Proteins co-purifying with FLAG-tagged PIAL2 from Arabidopsis thaliana flower buds

PIAL2 is a SUMO E3 ligase that, together with its paralogue PIAL1, forms a complex with MOM1, an Arabidopsis factor that helps keep transposons and repeats transcriptionally silent. Transgenic plants expressing FLAG-tagged PIAL2 from its own promoter were used to purify the protein and its partners with anti-FLAG beads from unopened flower buds. Pull-downs from untagged Col-0 flower buds served as the background control.

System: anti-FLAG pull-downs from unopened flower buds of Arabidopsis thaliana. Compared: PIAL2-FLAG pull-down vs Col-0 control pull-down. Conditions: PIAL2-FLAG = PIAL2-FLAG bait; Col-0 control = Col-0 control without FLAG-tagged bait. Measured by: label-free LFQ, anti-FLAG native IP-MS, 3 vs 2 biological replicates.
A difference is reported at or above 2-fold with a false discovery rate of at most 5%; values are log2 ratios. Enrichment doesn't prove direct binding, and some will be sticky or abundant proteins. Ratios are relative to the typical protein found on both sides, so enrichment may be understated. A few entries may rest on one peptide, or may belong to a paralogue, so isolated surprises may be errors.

Of 1480 proteins compared, 1 was enriched.

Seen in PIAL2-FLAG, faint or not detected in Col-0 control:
- PIAL2 (E4 SUMO-protein ligase PIAL2) [F4JYG0] [3/3 replicates]

The tagged bait PIAL2 stands out and was not detected in the untagged control. Other reported members of the MOM1 complex, such as MOM1, MOM2, PIAL1 and PHD1, did not pass the enrichment threshold in this comparison.